## Homo sapiens SPDEF SAM pointed domain-containing Ets transcription factor

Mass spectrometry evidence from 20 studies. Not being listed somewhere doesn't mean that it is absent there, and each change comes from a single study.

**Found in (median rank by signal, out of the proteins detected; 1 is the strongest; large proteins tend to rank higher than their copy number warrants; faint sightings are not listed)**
VCaP cells [no. 3800 of 6300 (2 studies)]
MCF-7 cells [no. 4400 of 7800 (9 studies, middle half 4300 to 5000)]
OPM-2 cells [no. 4700 of 8100 (1 study)]
prostate cancer cells [no. 6600 of 9600 (1 study)]
MDA-MB-468 cells [no. 7000 of 11000 (1 study)]

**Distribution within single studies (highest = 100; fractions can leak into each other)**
LCC2 cells 100, SK-BR-3 cells 74, HCC1954 cells 39, MCF7 cells 36, down to HCC1937 cells 22
HCC1419 cells 100, T47D cells 96, MCF7 cells 84, HCC1143 cells 44, down to BT-20 cells 28

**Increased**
10 nM R1881 vs ethanol vehicle — human LNCaP cells grown in charcoal-stripped serum medium — 1.5× (n=3)
PC3 prostate cancer cells vs benign RWPE-1 cells, both in MEM — human PC3 prostate cancer cells vs human RWPE-1 benign prostate epithelial cells — quantified only in PC3 (n=3)
1 nM R1881 for 14 h vs DMSO — human VCaP prostate cancer cells after 2 days in hormone-deprived medium — 3.2× (n=3)
1 nM R1881 for 28 h vs DMSO — human VCaP prostate cancer cells after 2 days in hormone-deprived medium — 2.3× (n=3)

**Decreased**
PeS-9 (4 µM, 4 h) vs DMSO vehicle — human 22Rv1 prostate cancer cells — 1.7× (n=3)
IFN-beta deltaS13 10x vs mock — human A549 lung epithelial cells carrying an ISG15-promoter Renilla reporter (AIR cells) — 1.7× (n=3)
long-term estrogen-deprived (LTED) vs parental, both serum-starved and unstimulated — human MCF7 breast cancer cells — 1.8× (n=3)
tamoxifen-resistant (TAMR) vs parental, both serum-starved and unstimulated — human MCF7 breast cancer cells — 2.5× (n=3)
long-term estrogen-deprived (LTED) cells in their own estrogen-free medium vs parental cells in normal medium — human MCF7 breast cancer cells — 1.5× (n=3)
long-term estrogen deprivation vs parental regular medium — human MCF7 breast cancer cells — 1.5× (n=3)
IFN-γ (24 h) vs no IFN-γ, both with PTP4A1 siRNA — human NCI-H1944 lung adenocarcinoma cells — 1.6× (n=3)
IFN-γ (48 h) vs no IFN-γ, both with PTP4A1 siRNA — human NCI-H1944 lung adenocarcinoma cells — 2.2× (n=3)
10-fold excess cysteine vs complete medium (24 h) — human SKBR3 cells — 1.6× (n=3)